## rplX, Large ribosomal subunit protein uL24 in Proteus mirabilis

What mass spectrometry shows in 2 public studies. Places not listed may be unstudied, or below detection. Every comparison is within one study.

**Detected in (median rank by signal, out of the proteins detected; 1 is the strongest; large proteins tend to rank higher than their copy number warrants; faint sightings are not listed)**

cultured cells [rank 38 of 1700 (1 study)]
biofilm (Proteus mirabilis with Enterococcus faecalis) [rank 510 of 5000 (1 study)]
biofilm (Proteus mirabilis with Escherichia coli) [rank 680 of 5300 (1 study)]
biofilm (Proteus mirabilis with Escherichia coli with Enterococcus faecalis) [rank 840 of 5700 (1 study)]